== Equus caballus PICALM (Phosphatidylinositol binding clathrin assembly protein) [ENSECAP00000017180] ==

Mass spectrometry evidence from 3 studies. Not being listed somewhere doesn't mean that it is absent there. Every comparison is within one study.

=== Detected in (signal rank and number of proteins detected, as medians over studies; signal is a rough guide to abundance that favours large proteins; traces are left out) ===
myofibroblasts  no. 960 of 3200 (1 study)
right atrium  no. 1700 of 4800 (1 study)
common digital extensor tendon  no. 1700 of 3800 (1 study)
left ventricle  no. 1900 of 4500 (1 study)
superficial digital flexor tendon  no. 1900 of 4600 (1 study)
left atrium  no. 1900 of 4500 (1 study)
deep digital flexor tendon  no. 1800 of 3900 (1 study)
right ventricle  no. 2000 of 4600 (1 study)